Arabidopsis thaliana Thylakoid lumenal 16.5 kDa protein, chloroplastic (At4g02530)

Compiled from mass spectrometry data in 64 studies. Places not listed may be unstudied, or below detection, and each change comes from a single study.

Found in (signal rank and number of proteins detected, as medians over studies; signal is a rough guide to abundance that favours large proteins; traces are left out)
leaf; rank 230 of 2300 (16 studies, middle half 160 to 320)
rosette; rank 250 of 2500 (5 studies, 140 to 1100)
shoot; rank 360 of 4100 (6 studies, 220 to 1500)
seedling; rank 550 of 3800 (20 studies, middle half 330 to 830)
seedling (Arabidopsis thaliana with Actinacidiphila cocklensis); rank 460 of 2400 (1 study)
leaf epidermis (Arabidopsis thaliana with Fusarium graminearum); rank 580 of 3600 (1 study)
leaf epidermis; rank 610 of 3700 (1 study)
whole plant; rank 750 of 4600 (5 studies, 40 to 2100)
seedling (Arabidopsis thaliana with Actinacidiphila bryophytorum); rank 580 of 2400 (1 study)
seed; rank 5300 of 7800 (1 study)

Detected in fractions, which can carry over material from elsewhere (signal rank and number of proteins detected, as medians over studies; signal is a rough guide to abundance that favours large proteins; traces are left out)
shoot, thylakoids; rank 65 of 2600 (1 study)
leaf, thylakoid membranes; rank 65 of 1100 (3 studies, 61 to 72)
chloroplasts; rank 140 of 3700 (1 study)
leaf, soluble fraction; rank 160 of 2000 (2 studies, 100 to 220)
leaf, chloroplasts; rank 280 of 1400 (1 study)
leaf, membranes; rank 770 of 2600 (1 study)

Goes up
24 h white light vs 0 h (etiolated) [whole seedlings of Arabidopsis thaliana Col-0 grown 3 days in the dark]: 3.6× (n=3)
48 h white light vs 0 h (etiolated) [whole seedlings of Arabidopsis thaliana Col-0 grown 3 days in the dark]: 5.5× (n=3)
72 h white light vs 0 h (etiolated) [whole seedlings of Arabidopsis thaliana Col-0 grown 3 days in the dark]: 7.9× (n=3)
96 h white light vs 0 h (etiolated) [whole seedlings of Arabidopsis thaliana Col-0 grown 3 days in the dark]: 8.7× (n=3)
snap33-1 mutant vs wild type [12-day-old Arabidopsis thaliana seedlings]: 2.1× (n=3)
light-grown vs dark-grown [Arabidopsis thaliana cell suspension cultures]: 6.3× (n=4)

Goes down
iron deficiency vs control [rosette leaves of hydroponically grown Arabidopsis thaliana Col-0 plants]: 1.6× (n=4)
simultaneous copper and iron deficiency vs control [rosette leaves of hydroponically grown Arabidopsis thaliana Col-0 plants]: 1.6× (n=4)
pNHP2 line vs wild type [leaves of 28-day-old Arabidopsis thaliana plants]: 1.5× (n=3)
Cvi-0 vs Col-0, imbibed seeds, monosomal fraction [seeds of Arabidopsis thaliana accession Cvi-0 vs seeds of Arabidopsis thaliana accession Col-0]: 3.6× (n=3)
gun1-101 clpc1 double mutant (20 days) vs wild type (11 days) [seedlings of Arabidopsis thaliana Col-0]: 3.3× (n=3)
bpg2-2 mutant vs wild type [3-day-old Arabidopsis thaliana seedlings]: 1.6× (n=3)
bpg2 mutant with heterozygous uS10c deletion vs wild type [3-day-old Arabidopsis thaliana seedlings]: 7.9× (n=3)
150 mM NaCl for 2 days vs untreated, in Col-0 [seedlings of Arabidopsis thaliana Col-0]: 1.9× (n=3)
lincomycin vs untreated, in Col-0 [6-day-old Arabidopsis thaliana Col-0 seedlings]: 71× (n=3)
lincomycin vs untreated, in gun1-102 mutant [6-day-old Arabidopsis thaliana gun1-102 mutant seedlings]: 40× (n=3)
var1-1 mutant vs wild type, under cold stress at 12 °C [whole Arabidopsis thaliana plants]: 13× (n=3)
nitrogen starvation vs control with nitrogen [Arabidopsis thaliana Col-0 plants]: 1.6× (n=4)
nitrogen starvation vs control with nitrogen, in atg5 knockout [Arabidopsis thaliana plants]: 2.2× (n=4)
nitrogen starvation vs control with nitrogen, in atg7 knockout [Arabidopsis thaliana plants]: 2.3× (n=4)
nitrogen starvation vs control with nitrogen, in atg8 nine-gene mutant [Arabidopsis thaliana plants]: 1.6× (n=4)